== Proteome of normal-density neutrophils from blood of healthy adults (1 to 234 of 2811) ==

Neutrophils were taken from the dense granulocyte pellet after density-gradient separation of peripheral blood from healthy adults not treated with G-CSF, then enriched to high purity. These normal-density neutrophils are the mature, circulating cells that carry several types of granules loaded with antimicrobial proteins.

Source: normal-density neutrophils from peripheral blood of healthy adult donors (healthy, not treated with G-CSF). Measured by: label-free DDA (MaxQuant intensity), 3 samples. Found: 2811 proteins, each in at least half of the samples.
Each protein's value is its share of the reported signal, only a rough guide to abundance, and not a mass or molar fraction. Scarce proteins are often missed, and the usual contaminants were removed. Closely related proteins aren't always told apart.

1. LTF, Lactotransferrin [49000 ppm]
2. MPO, Myeloperoxidase [37000 ppm]
3. ACTG1, Actin, cytoplasmic 2 [27000 ppm]
4. MYH9, Myosin-9 [23000 ppm]
5. LCP1, Plastin-2 [21000 ppm]
6. VIM, Vimentin [13000 ppm]
7. CTSG, Cathepsin G [13000 ppm]
8. S100A9, Protein S100-A9 [12000 ppm]
9. S100A8, Protein S100-A8 [11000 ppm]
10. SERPINB1, Leukocyte elastase inhibitor [11000 ppm]
11. ANXA1, Annexin A1 [11000 ppm]
12. ACTN1, Alpha-actinin-1 [11000 ppm]
13. MMP9, Matrix metalloproteinase-9 [10000 ppm]
14. PRTN3, Myeloblastin [10000 ppm]
15. ENO1, Alpha-enolase [10000 ppm]
16. ANXA3, Annexin A3 [9700 ppm]
17. DEFA3/DEFA1, Neutrophil defensin 3 [9500 ppm]
18. PKM, Pyruvate kinase PKM [9500 ppm]
19. ELANE, Neutrophil elastase [9400 ppm]
20. PFN1, Profilin-1 [9100 ppm]
21. CFL1, Cofilin-1 [8900 ppm]
22. H1-2, Histone H1.2 [8200 ppm]
23. FLNA, Filamin-A [8200 ppm]
24. MNDA, Myeloid cell nuclear differentiation antigen [8200 ppm]
25. GSN, Gelsolin [7900 ppm]
26. LCN2, Neutrophil gelatinase-associated lipocalin [7700 ppm]
27. H4C1, Histone H4 [7300 ppm]
28. PGK1, Phosphoglycerate kinase 1 [7200 ppm]
29. LDHA, L-lactate dehydrogenase A chain [6900 ppm]
30. CAT, Catalase [6900 ppm]
31. GAPDH, Glyceraldehyde-3-phosphate dehydrogenase [6900 ppm]
32. YWHAZ, 14-3-3 protein zeta/delta [6500 ppm]
33. H2BC13/H2BC14/H2BC15/…, Histone H2B type 1-L [6400 ppm]
34. TKT, Transketolase [6400 ppm]
35. MSN, Moesin [6300 ppm]
36. ITGAM, Integrin alpha-M [5900 ppm]
37. G6PD, Glucose-6-phosphate 1-dehydrogenase [5900 ppm]
38. PGD, 6-phosphogluconate dehydrogenase, decarboxylating [5800 ppm]
39. CORO1A, Coronin-1A [5800 ppm]
40. ARHGDIB, Rho GDP-dissociation inhibitor 2 [5700 ppm]
41. PYGL, Glycogen phosphorylase, liver form [5500 ppm]
42. ANXA6, Annexin A6 [5400 ppm]
43. BPI, Bactericidal permeability-increasing protein [5400 ppm]
44. LTA4H, Leukotriene A-4 hydrolase [5100 ppm]
45. HSPA1B/HSPA1A, Heat shock 70 kDa protein 1B [5100 ppm]
46. TMSB4X, Thymosin beta-4 [4900 ppm]
47. H3-7, Histone H3-7 [4900 ppm]
48. PPIA, Peptidyl-prolyl cis-trans isomerase A [4800 ppm]
49. ITGB2, Integrin beta-2 [4700 ppm]
50. AZU1, Azurocidin [4700 ppm]
51. CAP1, Adenylyl cyclase-associated protein 1 [4600 ppm]
52. GPI, Glucose-6-phosphate isomerase [4600 ppm]
53. TLN1, Talin-1 [4600 ppm]
54. IQGAP1, Ras GTPase-activating-like protein IQGAP1 [4200 ppm]
55. H1-5, Histone H1.5 [4100 ppm]
56. LYZ, Lysozyme C [4100 ppm]
57. STOM, Stomatin [3600 ppm]
58. TALDO1, Transaldolase [3600 ppm]
59. PADI4, Protein-arginine deiminase type-4 [3600 ppm]
60. P4HB, Protein disulfide-isomerase [3400 ppm]
61. HSPA8, Heat shock cognate 71 kDa protein [3300 ppm]
62. H2AC6/H2AC25/H2AC4, Histone H2A type 1-C [3100 ppm]
63. GCA, Grancalcin [3000 ppm]
64. ACTR3, Actin-related protein 3 [3000 ppm]
65. RAC2, Ras-related C3 botulinum toxin substrate 2 [2900 ppm]
66. LMNB1, Lamin-B1 [2900 ppm]
67. HP/HPR, Haptoglobin [2800 ppm]
68. GNAI2, Guanine nucleotide-binding protein G(i) subunit alpha-2 [2700 ppm]
69. MYL6, Myosin light polypeptide 6 [2700 ppm]
70. HK3, Hexokinase-3 [2700 ppm]
71. GSTP1, Glutathione S-transferase P [2700 ppm]
72. HMGB2, High mobility group protein B2 [2600 ppm]
73. H3C15, Histone H3.2 [2600 ppm]
74. MMP8, Neutrophil collagenase [2600 ppm]
75. VCL, Vinculin [2600 ppm]
76. ACTN4, Alpha-actinin-4 [2600 ppm]
77. ARPC2, Actin-related protein 2/3 complex subunit 2 [2600 ppm]
78. SPTAN1, Spectrin alpha chain, non-erythrocytic 1 [2500 ppm]
79. RNASE3, Eosinophil cationic protein [2500 ppm]
80. APMAP, Adipocyte plasma membrane-associated protein [2500 ppm]
81. CYBB, NADPH oxidase 2 [2500 ppm]
82. MYL12A/MYL12B/MYL9, Myosin regulatory light chain 12A [2500 ppm]
83. TUBB4B, Tubulin beta-4B chain [2500 ppm]
84. PTPRC, Receptor-type tyrosine-protein phosphatase C [2500 ppm]
85. ANXA5, Annexin A5 [2400 ppm]
86. GDI2, Rab GDP dissociation inhibitor beta [2400 ppm]
87. CLTC, Clathrin heavy chain 1 [2400 ppm]
88. HSP90AB1, Heat shock protein HSP 90-beta [2300 ppm]
89. ALDOA, Fructose-bisphosphate aldolase A [2200 ppm]
90. PRDX5, Peroxiredoxin-5, mitochondrial [2100 ppm]
91. WDR1, WD repeat-containing protein 1 [2100 ppm]
92. ARPC1B, Actin-related protein 2/3 complex subunit 1B [2100 ppm]
93. MYO1F, Unconventional myosin-If [2100 ppm]
94. PNP, Purine nucleoside phosphorylase [2000 ppm]
95. ACTR2, Actin-related protein 2 [2000 ppm]
96. NAMPT, Nicotinamide phosphoribosyltransferase [2000 ppm]
97. DYSF, Dysferlin [1900 ppm]
98. PTPN6, Tyrosine-protein phosphatase non-receptor type 6 [1900 ppm]
99. ALB, Albumin [1900 ppm]
100. TPM3, Tropomyosin alpha-3 chain [1800 ppm]
101. H2BC21/H2BC3/H2BC17/…, Histone H2B type 2-E [1800 ppm]
102. CPNE3, Copine-3 [1800 ppm]
103. TXN, Thioredoxin [1800 ppm]
104. CAPZB, F-actin-capping protein subunit beta [1800 ppm]
105. NCF1/NCF1B/NCF1C, Neutrophil cytosol factor 1 [1800 ppm]
106. HNRNPA2B1, Heterogeneous nuclear ribonucleoproteins A2/B1 [1700 ppm]
107. TUBA1B, Tubulin alpha-1B chain [1700 ppm]
108. CALM2, Calmodulin [1700 ppm]
109. RTN3, Reticulon-3 [1700 ppm]
110. SPTBN1, Spectrin beta chain, non-erythrocytic 1 [1600 ppm]
111. ARPC4, Actin-related protein 2/3 complex subunit 4 [1600 ppm]
112. EHD1, EH domain-containing protein 1 [1600 ppm]
113. ANXA11, Annexin A11 [1500 ppm]
114. CAMP, Cathelicidin antimicrobial peptide [1500 ppm]
115. S100P, Protein S100-P [1500 ppm]
116. RAB7A, Ras-related protein Rab-7a [1500 ppm]
117. NCF2, Neutrophil cytosol factor 2 [1500 ppm]
118. FERMT3, Fermitin family homolog 3 [1400 ppm]
119. ARPC3, Actin-related protein 2/3 complex subunit 3 [1400 ppm]
120. CAPG, Macrophage-capping protein [1400 ppm]
121. GNB1, Guanine nucleotide-binding protein G(I)/G(S)/G(T) subunit beta-1 [1400 ppm]
122. TPI1, Triosephosphate isomerase [1400 ppm]
123. RHOA/RHOC, Transforming protein RhoA [1400 ppm]
124. ANXA4, Annexin A4 [1400 ppm]
125. EEF2, Elongation factor 2 [1400 ppm]
126. CSE1L, Exportin-2 [1400 ppm]
127. CLIC1, Chloride intracellular channel protein 1 [1300 ppm]
128. UBA1, Ubiquitin-like modifier-activating enzyme 1 [1300 ppm]
129. PGAM1, Phosphoglycerate mutase 1 [1300 ppm]
130. HSP90B1, Endoplasmin [1300 ppm]
131. BASP1, Brain acid soluble protein 1 [1300 ppm]
132. VAT1, Synaptic vesicle membrane protein VAT-1 homolog [1300 ppm]
133. NCF4, Neutrophil cytosol factor 4 [1300 ppm]
134. CANX, Calnexin [1300 ppm]
135. CAPN1, Calpain-1 catalytic subunit [1300 ppm]
136. YWHAB, 14-3-3 protein beta/alpha [1300 ppm]
137. PSAP, Prosaposin [1300 ppm]
138. S100A12, Protein S100-A12 [1300 ppm]
139. DYNC1H1, Cytoplasmic dynein 1 heavy chain 1 [1200 ppm]
140. PRKDC, DNA-dependent protein kinase catalytic subunit [1200 ppm]
141. LSM7, U6 snRNA-associated Sm-like protein LSm7 [1200 ppm]
142. RAP1B/RAP1BL, Ras-related protein Rap-1b [1200 ppm]
143. OLFM4, Olfactomedin-4 [1200 ppm]
144. PDIA3, Protein disulfide-isomerase A3 [1200 ppm]
145. HSP90AA1, Heat shock protein HSP 90-alpha [1200 ppm]
146. EFHD2, EF-hand domain-containing protein D2 [1200 ppm]
147. ARG1, Arginase-1 [1200 ppm]
148. CHIT1, Chitotriosidase-1 [1200 ppm]
149. LSP1, Lymphocyte-specific protein 1 [1200 ppm]
150. HMGB1, High mobility group protein B1 [1200 ppm]
151. HSPA5, Endoplasmic reticulum chaperone BiP [1100 ppm]
152. UGP2, UTP--glucose-1-phosphate uridylyltransferase [1100 ppm]
153. PGLYRP1, Peptidoglycan recognition protein 1 [1100 ppm]
154. PGM1, Phosphoglucomutase-1 [1100 ppm]
155. CAPZA1, F-actin-capping protein subunit alpha-1 [1100 ppm]
156. AMPD3, AMP deaminase 3 [1100 ppm]
157. GMFG, Glia maturation factor gamma [1100 ppm]
158. CHI3L1, Chitinase-3-like protein 1 [1100 ppm]
159. PLBD1, Phospholipase B-like 1 [1100 ppm]
160. S100A11, Protein S100-A11 [1100 ppm]
161. PCBP1, Poly(rC)-binding protein 1 [1000 ppm]
162. SERPINB10, Serpin B10 [1000 ppm]
163. CNN2, Calponin-2 [990 ppm]
164. VCP, Transitional endoplasmic reticulum ATPase [990 ppm]
165. FMNL1, Formin-like protein 1 [950 ppm]
166. RNH1, Ribonuclease inhibitor [950 ppm]
167. ATP5PD, ATP synthase peripheral stalk subunit d, mitochondrial [940 ppm]
168. MACROH2A1, Core histone macro-H2A.1 [930 ppm]
169. HNRNPK, Heterogeneous nuclear ribonucleoprotein K [930 ppm]
170. CYFIP2, Cytoplasmic FMR1-interacting protein 2 [920 ppm]
171. MGAM, Maltase-glucoamylase [920 ppm]
172. CYRIB, CYFIP-related Rac1 interactor B [920 ppm]
173. CDC42, Cell division control protein 42 homolog [900 ppm]
174. PADI2, Protein-arginine deiminase type-2 [900 ppm]
175. GSTO1, Glutathione S-transferase omega-1 [890 ppm]
176. CD63, CD63 antigen [880 ppm]
177. PPIB, Peptidyl-prolyl cis-trans isomerase B [880 ppm]
178. LBR, Delta(14)-sterol reductase LBR [870 ppm]
179. ATP5F1B, ATP synthase F(1) complex subunit beta, mitochondrial [870 ppm]
180. S100A6, Protein S100-A6 [870 ppm]
181. PRDX6, Peroxiredoxin-6 [860 ppm]
182. ALOX5, Polyunsaturated fatty acid 5-lipoxygenase [860 ppm]
183. PSME1, Proteasome activator complex subunit 1 [860 ppm]
184. EEF1A1/EEF1A1P5, Elongation factor 1-alpha 1 [850 ppm]
185. RAB11B/RAB11A, Ras-related protein Rab-11B [850 ppm]
186. SYNE1, Nesprin-1 [850 ppm]
187. HNRNPD, Heterogeneous nuclear ribonucleoprotein D0 [830 ppm]
188. VASP, Vasodilator-stimulated phosphoprotein [830 ppm]
189. LDHB, L-lactate dehydrogenase B chain [830 ppm]
190. GBE1, 1,4-alpha-glucan-branching enzyme [820 ppm]
191. GANAB, Neutral alpha-glucosidase AB [820 ppm]
192. ARPC5, Actin-related protein 2/3 complex subunit 5 [820 ppm]
193. TAGLN2, Transgelin-2 [820 ppm]
194. RAB27A, Ras-related protein Rab-27A [800 ppm]
195. DOCK2, Dedicator of cytokinesis protein 2 [800 ppm]
196. XRCC6, X-ray repair cross-complementing protein 6 [800 ppm]
197. PDCD6IP, Programmed cell death 6-interacting protein [790 ppm]
198. IDH2, Isocitrate dehydrogenase [NADP], mitochondrial [790 ppm]
199. PLEC, Plectin [780 ppm]
200. CALR, Calreticulin [780 ppm]
201. PLCG2, 1-phosphatidylinositol 4,5-bisphosphate phosphodiesterase gamma-2 [780 ppm]
202. FLII, Protein flightless-1 homolog [770 ppm]
203. HNRNPU, Heterogeneous nuclear ribonucleoprotein U [770 ppm]
204. ACLY, ATP-citrate synthase [770 ppm]
205. BST1, ADP-ribosyl cyclase/cyclic ADP-ribose hydrolase 2 [770 ppm]
206. H2AZ2/H2AZ1, Histone H2A.V [760 ppm]
207. SERPINA1, Alpha-1-antitrypsin [760 ppm]
208. CPNE1, Copine-1 [750 ppm]
209. DNAJC13, DnaJ homolog subfamily C member 13 [740 ppm]
210. ARF1, ADP-ribosylation factor 1 [740 ppm]
211. ORM1, Alpha-1-acid glycoprotein 1 [730 ppm]
212. RAB1B/RAB1C, Ras-related protein Rab-1B [720 ppm]
213. LAMP2, Lysosome-associated membrane glycoprotein 2 [710 ppm]
214. ACSL1, Long-chain-fatty-acid--CoA ligase 1 [710 ppm]
215. ATP5F1A, ATP synthase F(1) complex subunit alpha, mitochondrial [710 ppm]
216. PYCARD, Apoptosis-associated speck-like protein containing a CARD [710 ppm]
217. MDH1, Malate dehydrogenase, cytoplasmic [700 ppm]
218. MDH2, Malate dehydrogenase, mitochondrial [700 ppm]
219. ADSS2, Adenylosuccinate synthetase isozyme 2 [700 ppm]
220. FGR, Tyrosine-protein kinase Fgr [690 ppm]
221. KPNB1, Importin subunit beta-1 [690 ppm]
222. GYG1, Glycogenin-1 [680 ppm]
223. EEF1G, Elongation factor 1-gamma [680 ppm]
224. UTRN, Utrophin [680 ppm]
225. ATP6V1A, V-type proton ATPase catalytic subunit A [680 ppm]
226. MVP, Major vault protein [680 ppm]
227. NME2, Nucleoside diphosphate kinase B [670 ppm]
228. NPEPPS, Puromycin-sensitive aminopeptidase [660 ppm]
229. DDX39B, Spliceosome RNA helicase DDX39B [660 ppm]
230. PPP1CA, Serine/threonine-protein phosphatase PP1-alpha catalytic subunit [650 ppm]
231. ANPEP, Aminopeptidase N [650 ppm]
232. GYS1, Glycogen [starch] synthase, muscle [650 ppm]
233. YWHAH, 14-3-3 protein eta [640 ppm]
234. TCN1, Transcobalamin-1 [640 ppm]

Lactotransferrin and myeloperoxidase lead the list, joined by cathepsin G, proteinase 3, neutrophil elastase, defensins and lipocalin-2, which together cover the azurophil and specific granules. S100A8/A9, actin and myosin-9 are also near the top, as expected for neutrophils.